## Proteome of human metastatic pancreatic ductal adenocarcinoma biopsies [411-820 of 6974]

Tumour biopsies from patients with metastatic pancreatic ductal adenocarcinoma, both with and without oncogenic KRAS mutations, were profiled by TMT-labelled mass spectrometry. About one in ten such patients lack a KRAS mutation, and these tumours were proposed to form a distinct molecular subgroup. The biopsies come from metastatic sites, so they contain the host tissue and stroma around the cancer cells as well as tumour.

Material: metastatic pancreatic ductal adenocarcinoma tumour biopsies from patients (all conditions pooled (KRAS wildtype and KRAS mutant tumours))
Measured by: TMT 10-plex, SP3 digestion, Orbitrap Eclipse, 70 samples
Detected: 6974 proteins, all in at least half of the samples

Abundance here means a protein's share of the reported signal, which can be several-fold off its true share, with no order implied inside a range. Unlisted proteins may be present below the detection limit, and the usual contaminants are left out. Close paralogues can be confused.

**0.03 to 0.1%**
A1BG – Alpha-1B-glycoprotein
ACO1 – Cytoplasmic aconitate hydratase
ACSL1 – Long-chain-fatty-acid--CoA ligase 1
ACSM2B – Acyl-coenzyme A synthetase ACSM2B, mitochondrial
ADH1C – Alcohol dehydrogenase 1C
AGL – Glycogen debranching enzyme
AGR2 – Anterior gradient protein 2 homolog
AGXT – Alanine--glyoxylate aminotransferase
AKR1C1 – Aldo-keto reductase family 1 member C1
ALDH4A1 – Delta-1-pyrroline-5-carboxylate dehydrogenase, mitochondrial
ANKZF1 – tRNA endonuclease ANKZF1
ANP32B – Acidic leucine-rich nuclear phosphoprotein 32 family member B
ANXA3 – Annexin A3
ARG1 – Arginase-1
ARHGEF2 – Rho guanine nucleotide exchange factor 2
ARL6IP5 – PRA1 family protein 3
ARPC1B – Actin-related protein 2/3 complex subunit 1B
ASPN – Asporin
BASP1 – Brain acid soluble protein 1
BSG – Basigin
C1QBP – Complement component 1 Q subcomponent-binding protein, mitochondrial
CAVIN1 – Caveolae-associated protein 1
CCT5 – T-complex protein 1 subunit epsilon
CCT8 – T-complex protein 1 subunit theta
CHCHD3 – MICOS complex subunit MIC19
CKAP5 – Cytoskeleton-associated protein 5
COPA – Coatomer subunit alpha
COPB1 – Coatomer subunit beta
CORO1B – Coronin-1B
CRYZ – Quinone oxidoreductase
CTSB – Cathepsin B
CTSZ – Cathepsin Z
CTTN – Src substrate cortactin
DARS1 – Aspartate--tRNA ligase, cytoplasmic
DCXR – L-xylulose reductase
DDX39B – Spliceosome RNA helicase DDX39B
DDX5 – Probable ATP-dependent RNA helicase DDX5
DEK – Protein DEK
ECH1 – Delta(3,5)-Delta(2,4)-dienoyl-CoA isomerase, mitochondrial
ECHS1 – Enoyl-CoA hydratase, mitochondrial
EEF1D – Elongation factor 1-delta
EIF1AX – Eukaryotic translation initiation factor 1A, X-chromosomal
EIF3A – Eukaryotic translation initiation factor 3 subunit A
EIF4G1 – Eukaryotic translation initiation factor 4 gamma 1
ELANE – Neutrophil elastase
EPPK1 – Epiplakin
EPRS1 – Bifunctional glutamate/proline--tRNA ligase
F13A1 – Coagulation factor XIII A chain
FABP5 – Fatty acid-binding protein 5
FKBP4 – Peptidyl-prolyl cis-trans isomerase FKBP4
FMO5 – Flavin-containing monooxygenase 5
FTL – Ferritin light chain
GC – Vitamin D-binding protein
GOT1 – Aspartate aminotransferase, cytoplasmic
GSTA2 – Glutathione S-transferase A2
HADHB – Trifunctional enzyme subunit beta, mitochondrial
HK1 – Hexokinase-1
HMGN3 – High mobility group nucleosome-binding domain-containing protein 3
HMGN4 – High mobility group nucleosome-binding domain-containing protein 4
HNRNPF – Heterogeneous nuclear ribonucleoprotein F
HSPA4 – Heat shock 70 kDa protein 4
HSPH1 – Heat shock protein 105 kDa
IGKV3-20 – Immunoglobulin kappa variable 3-20
ILF3 – Interleukin enhancer-binding factor 3
ITIH1 – Inter-alpha-trypsin inhibitor heavy chain H1
ITIH2 – Inter-alpha-trypsin inhibitor heavy chain H2
KLC4 – Kinesin light chain 4
LAMC1 – Laminin subunit gamma-1
LAMP2 – Lysosome-associated membrane glycoprotein 2
LAP3 – Cytosol aminopeptidase
LARP7 – La-related protein 7
LDHB – L-lactate dehydrogenase B chain
LMNB2 – Lamin-B2
LRPPRC – Leucine-rich PPR motif-containing protein, mitochondrial
LTA4H – Leukotriene A-4 hydrolase
MAOB – Amine oxidase [flavin-containing] B
MARCKS – Myristoylated alanine-rich C-kinase substrate
MFAP4 – Microfibril-associated glycoprotein 4
MGST3 – Glutathione S-transferase 3, mitochondrial
MTHFD1 – C-1-tetrahydrofolate synthase, cytoplasmic
MUC1 – Mucin-1
MYH11 – Myosin-11
MYH7 – Myosin-7
MYL6 – Myosin light polypeptide 6
NAA15 – N-alpha-acetyltransferase 15, NatA auxiliary subunit
NDRG1 – Protein NDRG1
NME2 – Nucleoside diphosphate kinase B
NNT – NAD(P) transhydrogenase, mitochondrial
NPEPPS – Puromycin-sensitive aminopeptidase
NUDC – Nuclear migration protein nudC
NUMA1 – Nuclear mitotic apparatus protein 1
PABPC1 – Polyadenylate-binding protein 1
PARP1 – Poly [ADP-ribose] polymerase 1
PCBP1 – Poly(rC)-binding protein 1
PEBP1 – Phosphatidylethanolamine-binding protein 1
PFKL – ATP-dependent 6-phosphofructokinase, liver type
PML – Protein PML
POR – NADPH--cytochrome P450 reductase
PPL – Periplakin
PRELP – Prolargin
PSMA3 – Proteasome subunit alpha type-3
PSMA4 – Proteasome subunit alpha type-4
PSMA7 – Proteasome subunit alpha type-7
PSMC1 – 26S proteasome regulatory subunit 4
PSMD2 – 26S proteasome non-ATPase regulatory subunit 2
PSMD3 – 26S proteasome non-ATPase regulatory subunit 3
PSMD7 – 26S proteasome non-ATPase regulatory subunit 7
RALA – Ras-related protein Ral-A
RALY – RNA-binding protein Raly
RHOA – Transforming protein RhoA
RPL23A – Large ribosomal subunit protein uL23
RPL28 – Large ribosomal subunit protein eL28
RPL31 – Large ribosomal subunit protein eL31
RPL35A – Large ribosomal subunit protein eL33
RPN2 – Dolichyl-diphosphooligosaccharide--protein glycosyltransferase subunit 2
RPS18 – Small ribosomal subunit protein uS13
S100A11 – Protein S100-A11
S100A6 – Protein S100-A6
SAMHD1 – Deoxynucleoside triphosphate triphosphohydrolase SAMHD1
SCARB2 – Lysosome membrane protein 2
SEPTIN9 – Septin-9
SLC2A1 – Solute carrier family 2, facilitated glucose transporter member 1
SNX2 – Sorting nexin-2
SQOR – Sulfide:quinone oxidoreductase, mitochondrial
SRSF1 – Serine/arginine-rich splicing factor 1
SRSF3 – Serine/arginine-rich splicing factor 3
SSR3 – Translocon-associated protein subunit gamma
STOM – Stomatin
SULT2A1 – Sulfotransferase 2A1
TALDO1 – Transaldolase
TARS1 – Threonine--tRNA ligase 1, cytoplasmic
TMED10 – Transmembrane emp24 domain-containing protein 10
TMED9 – Transmembrane emp24 domain-containing protein 9
TRAP1 – Heat shock protein 75 kDa, mitochondrial
TST – Thiosulfate sulfurtransferase
U2AF2 – Splicing factor U2AF 65 kDa subunit
UGT2B7 – UDP-glucuronosyltransferase 2B7
VCAN – Versican core protein
VDAC3 – Non-selective voltage-gated ion channel VDAC3
WARS1 – Tryptophan--tRNA ligase, cytoplasmic
YWHAB – 14-3-3 protein beta/alpha
YWHAG – 14-3-3 protein gamma
ZMYND8 – MYND-type zinc finger-containing chromatin reader ZMYND8

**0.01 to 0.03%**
ACAA1 – 3-ketoacyl-CoA thiolase, peroxisomal
ACADSB – Short/branched chain specific acyl-CoA dehydrogenase, mitochondrial
ACADVL – Very long-chain specific acyl-CoA dehydrogenase, mitochondrial
ACAT1 – Acetyl-CoA acetyltransferase, mitochondrial
ACSL5 – Long-chain-fatty-acid--CoA ligase 5
ACTR2 – Actin-related protein 2
ADAM10 – Disintegrin and metalloproteinase domain-containing protein 10
ADAR – Double-stranded RNA-specific adenosine deaminase
AGPAT3 – 1-acyl-sn-glycerol-3-phosphate acyltransferase gamma
AHCY – Adenosylhomocysteinase
AHSA1 – Activator of 90 kDa heat shock protein ATPase homolog 1
ANPEP – Aminopeptidase N
AOC3 – Amine oxidase [copper-containing] 3
AP2M1 – AP-2 complex subunit mu
APEH – Acylamino-acid-releasing enzyme
APEX1 – DNA repair nuclease/redox regulator APEX1
APMAP – Adipocyte plasma membrane-associated protein
APOA4 – Apolipoprotein A-IV
APOE – Apolipoprotein E
ASL – Argininosuccinate lyase
ASPH – Aspartyl/asparaginyl beta-hydroxylase
ATIC – Bifunctional purine biosynthesis protein ATIC
ATL3 – Atlastin-3
ATP1B1 – Sodium/potassium-transporting ATPase subunit beta-1
ATP5F1C – ATP synthase F(1) complex subunit gamma, mitochondrial
AZGP1 – Zinc-alpha-2-glycoprotein
BDH1 – D-beta-hydroxybutyrate dehydrogenase, mitochondrial
BLVRB – Flavin reductase (NADPH)
BTF3 – Transcription factor BTF3
BZW1 – eIF5-mimic protein 2
C1R – Complement C1r subcomponent
C1S – Complement C1s subcomponent
C5 – Complement C5
C6 – Complement component C6
C8A – Complement component C8 alpha chain
CAPZA2 – F-actin-capping protein subunit alpha-2
CARHSP1 – Calcium-regulated heat-stable protein 1
CBR1 – Carbonyl reductase [NADPH] 1
CC2D1A – Coiled-coil and C2 domain-containing protein 1A
CCDC137 – Coiled-coil domain-containing protein 137
CCDC47 – PAT complex subunit CCDC47
CCT2 – T-complex protein 1 subunit beta
CCT4 – T-complex protein 1 subunit delta
CCT6A – T-complex protein 1 subunit zeta
CD9 – CD9 antigen
CDC27 – Cell division cycle protein 27 homolog
CDC37 – Hsp90 co-chaperone Cdc37
CDC42 – Cell division control protein 42 homolog
CDC5L – Cell division cycle 5-like protein
CDV3 – Protein CDV3 homolog
CEACAM5 – Cell adhesion molecule CEACAM5
CES2 – Cocaine esterase
CFH – Complement factor H
CGN – Cingulin
CIRBP – Cold-inducible RNA-binding protein
CLIC1 – Chloride intracellular channel protein 1
CLINT1 – Clathrin interactor 1
CMBL – Carboxymethylenebutenolidase homolog
CNN3 – Calponin-3
COL18A1 – Collagen alpha-1(XVIII) chain
COL3A1 – Collagen alpha-1(III) chain
COL5A3 – Collagen alpha-3(V) chain
CORO1C – Coronin-1C
CPT2 – Carnitine O-palmitoyltransferase 2, mitochondrial
CRYL1 – Lambda-crystallin homolog
CYCS – Cytochrome c
CYP2E1 – Cytochrome P450 2E1
DBNL – Drebrin-like protein
DCTD – Deoxycytidylate deaminase
DDX1 – ATP-dependent RNA helicase DDX1
DDX3X – ATP-dependent RNA helicase DDX3X
DECR1 – 2,4-dienoyl-CoA reductase [(3E)-enoyl-CoA-producing], mitochondrial
DHX15 – ATP-dependent RNA helicase DHX15
DIAPH1 – Protein diaphanous homolog 1
DNAJA1 – DnaJ homolog subfamily A member 1
DNM2 – Dynamin-2
DPYS – Dihydropyrimidinase
EFHD2 – EF-hand domain-containing protein D2
EHHADH – Peroxisomal bifunctional enzyme
EIF2S2 – Eukaryotic translation initiation factor 2 subunit 2
EIF3G – Eukaryotic translation initiation factor 3 subunit G
EIF4B – Eukaryotic translation initiation factor 4B
EIF4G3 – Eukaryotic translation initiation factor 4 gamma 3
EIF5 – Eukaryotic translation initiation factor 5
EMILIN1 – EMILIN-1
EML4 – Echinoderm microtubule-associated protein-like 4
ERAP1 – Endoplasmic reticulum aminopeptidase 1
ERLIN2 – Erlin-2
ERP29 – Endoplasmic reticulum resident protein 29
EWSR1 – RNA-binding protein EWS
F2 – Prothrombin
FAH – Fumarylacetoacetase
FBL – rRNA 2'-O-methyltransferase fibrillarin
FBLN1 – Fibulin-1
FBN1 – Fibrillin-1
FH – Fumarate hydratase, mitochondrial
FHL2 – Four and a half LIM domains protein 2
FKBP3 – Peptidyl-prolyl cis-trans isomerase FKBP3
FUS – RNA-binding protein FUS
G6PD – Glucose-6-phosphate 1-dehydrogenase
GALNT2 – Polypeptide N-acetylgalactosaminyltransferase 2
GBE1 – 1,4-alpha-glucan-branching enzyme
GBP1 – Guanylate-binding protein 1
GFAP – Glial fibrillary acidic protein
GFPT1 – Glutamine--fructose-6-phosphate aminotransferase [isomerizing] 1
GFUS – GDP-L-fucose synthase
GLDC – Glycine dehydrogenase (decarboxylating), mitochondrial
GMPS – GMP synthase [glutamine-hydrolyzing]
GNAI2 – Guanine nucleotide-binding protein G(i) subunit alpha-2
GPD2 – Glycerol-3-phosphate dehydrogenase, mitochondrial
GSR – Glutathione reductase, mitochondrial
HBD – Hemoglobin subunit delta
HGS – Hepatocyte growth factor-regulated tyrosine kinase substrate
HM13 – Signal peptide peptidase
HNRNPDL – Heterogeneous nuclear ribonucleoprotein D-like
HNRNPH2 – Heterogeneous nuclear ribonucleoprotein H2
HNRNPUL1 – Heterogeneous nuclear ribonucleoprotein U-like protein 1
HPD – 4-hydroxyphenylpyruvate dioxygenase
IARS2 – Isoleucine--tRNA ligase, mitochondrial
IGHV1-69 – Immunoglobulin heavy variable 1-69
IGHV3-7 – Immunoglobulin heavy variable 3-7
IMPDH2 – Inosine-5'-monophosphate dehydrogenase 2
IQGAP2 – Ras GTPase-activating-like protein IQGAP2
ITGA2 – Integrin alpha-2
ITGB4 – Integrin beta-4
KARS1 – Lysine--tRNA ligase
KCTD12 – BTB/POZ domain-containing protein KCTD12
KHDRBS1 – KH domain-containing, RNA-binding, signal transduction-associated protein 1
KHK – Ketohexokinase
KIF5B – Kinesin-1 heavy chain
LAD1 – Ladinin-1
LAMA3 – Laminin subunit alpha-3
LAMA4 – Laminin subunit alpha-4
LIMA1 – LIM domain and actin-binding protein 1
LMAN2 – Vesicular integral-membrane protein VIP36
LMO7 – LIM domain only protein 7
LONP1 – Lon protease homolog, mitochondrial
LRRFIP1 – Leucine-rich repeat flightless-interacting protein 1
M6PR – Cation-dependent mannose-6-phosphate receptor
MACF1 – Microtubule-actin cross-linking factor 1, isoforms 1/2/3/4/5
MAGED2 – Melanoma-associated antigen D2
MAT1A – S-adenosylmethionine synthase isoform type-1
MDH1 – Malate dehydrogenase, cytoplasmic
MESD – LRP chaperone MESD
METAP2 – Methionine aminopeptidase 2
MIA3 – Transport and Golgi organization protein 1 homolog
MMP1 – Interstitial collagenase
MMUT – Methylmalonyl-CoA mutase, mitochondrial
MOGS – Mannosyl-oligosaccharide glucosidase
MPST – 3-mercaptopyruvate sulfurtransferase
MTTP – Microsomal triglyceride transfer protein large subunit
MUC5AC – Mucin-5AC
MYH2 – Myosin-2
MYO18A – Unconventional myosin-XVIIIa
MYO1C – Unconventional myosin-Ic
MYOF – Myoferlin
NADK2 – NAD kinase 2, mitochondrial
NAP1L4 – Nucleosome assembly protein 1-like 4
NARS1 – Asparagine--tRNA ligase, cytoplasmic
NES – Nestin
NMNAT1 – Nicotinamide/nicotinic acid mononucleotide adenylyltransferase 1
NQO1 – NAD(P)H dehydrogenase [quinone] 1
NUCB1 – Nucleobindin-1
NUCB2 – Nucleobindin-2
OGDH – 2-oxoglutarate dehydrogenase complex component E1
OTC – Ornithine transcarbamylase, mitochondrial
P4HA1 – Prolyl 4-hydroxylase subunit alpha-1
PAICS – Bifunctional phosphoribosylaminoimidazole carboxylase/phosphoribosylaminoimidazole succinocarboxamide synthetase
PALLD – Palladin
PARK7 – Parkinson disease protein 7
PDAP1 – 28 kDa heat- and acid-stable phosphoprotein
PDHA1 – Pyruvate dehydrogenase E1 component subunit alpha, somatic form, mitochondrial
PDLIM5 – PDZ and LIM domain protein 5
PDLIM7 – PDZ and LIM domain protein 7
PECR – Peroxisomal trans-2-enoyl-CoA reductase
PGD – 6-phosphogluconate dehydrogenase, decarboxylating
PGM2 – Phosphopentomutase
PHB2 – Prohibitin-2
PHF6 – PHD finger protein 6
PITRM1 – Presequence protease, mitochondrial
POLR2A – DNA-directed RNA polymerase II subunit RPB1
POLR2B – DNA-directed RNA polymerase II subunit RPB2
PPA1 – Inorganic pyrophosphatase
PRDX3 – Thioredoxin-dependent peroxide reductase, mitochondrial
PRDX6 – Peroxiredoxin-6
PRKAR1A – cAMP-dependent protein kinase type I-alpha regulatory subunit
PRMT1 – Protein arginine N-methyltransferase 1
PRPF19 – Pre-mRNA-processing factor 19
PSAP – Prosaposin
PSMC4 – 26S proteasome regulatory subunit 6B
PSMD1 – 26S proteasome non-ATPase regulatory subunit 1
PTBP1 – Polypyrimidine tract-binding protein 1
PTGR1 – Prostaglandin reductase 1
PTGR2 – Prostaglandin reductase 2
PTMS – Parathymosin
PURA – Transcriptional activator protein Pur-alpha
QARS1 – Glutamine--tRNA ligase
RAB11B – Ras-related protein Rab-11B
RAB1A – Ras-related protein Rab-1A
RAB2A – Ras-related protein Rab-2A
RAB7A – Ras-related protein Rab-7a
RARS1 – Arginine--tRNA ligase, cytoplasmic
RBBP7 – Histone-binding protein RBBP7
RBM8A – RNA-binding protein 8A
RBP1 – Retinol-binding protein 1
RBP4 – Retinol-binding protein 4
RDH16 – Retinol dehydrogenase 16
RDX – Radixin
RECQL – ATP-dependent DNA helicase Q1
RPL10A – Large ribosomal subunit protein uL1
RPL27 – Large ribosomal subunit protein eL27
RPL30 – Large ribosomal subunit protein eL30
RPL34 – Large ribosomal subunit protein eL34
RPL37A – Large ribosomal subunit protein eL43
RPLP2 – Large ribosomal subunit protein P2
RPS12 – Small ribosomal subunit protein eS12
RPS15A – Small ribosomal subunit protein uS8
RPS19 – Small ribosomal subunit protein eS19
RPS2 – Small ribosomal subunit protein uS5
RTCB – RNA-splicing ligase RtcB homolog
RTN4 – Reticulon-4
S100A8 – Protein S100-A8
SAE1 – SUMO-activating enzyme subunit 1
SARDH – Sarcosine dehydrogenase, mitochondrial
SCIN – Scinderin
SDAD1 – Protein SDA1 homolog
SEC61A1 – Protein transport protein Sec61 subunit alpha isoform 1
SERPIND1 – Heparin cofactor 2
SF3B1 – Splicing factor 3B subunit 1
SF3B2 – Splicing factor 3B subunit 2
SNRNP200 – U5 small nuclear ribonucleoprotein 200 kDa helicase
SOX9 – Transcription factor SOX-9
SPTB – Spectrin beta chain, erythrocytic
SSH3 – Protein phosphatase Slingshot homolog 3
SSR1 – Translocon-associated protein subunit alpha
STAT1 – Signal transducer and activator of transcription 1-alpha/beta
STK24 – Serine/threonine-protein kinase 24
STMN1 – Stathmin
STXBP2 – Syntaxin-binding protein 2
SUCLG1 – Succinate--CoA ligase [ADP/GDP-forming] subunit alpha, mitochondrial
SURF4 – Surfeit locus protein 4
TAF15 – TATA-binding protein-associated factor 2N
TAGLN – Transgelin
TAGLN2 – Transgelin-2
TARS2 – Threonine--tRNA ligase, mitochondrial
TCP1 – T-complex protein 1 subunit alpha
TFAM – Transcription factor A, mitochondrial
THBS2 – Thrombospondin-2
TJP2 – Tight junction protein 2
TMED4 – Transmembrane emp24 domain-containing protein 4
TNPO1 – Transportin-1
TOMM70 – Mitochondrial import receptor subunit TOM70
TOP1 – DNA topoisomerase 1
TPP1 – Tripeptidyl-peptidase 1
TPR – Nucleoprotein TPR
TRIM25 – E3 ubiquitin/ISG15 ligase TRIM25
TUBB2A – Tubulin beta-2A chain
TYMP – Thymidine phosphorylase
UGGT1 – UDP-glucose:glycoprotein glucosyltransferase 1
UQCRC2 – Cytochrome b-c1 complex subunit 2, mitochondrial
USO1 – General vesicular transport factor p115
USP14 – Ubiquitin carboxyl-terminal hydrolase 14
VARS1 – Valine--tRNA ligase
VAT1 – Synaptic vesicle membrane protein VAT-1 homolog
VPS35 – Vacuolar protein sorting-associated protein 35
XDH – Xanthine dehydrogenase/oxidase
YBX1 – Y-box-binding protein 1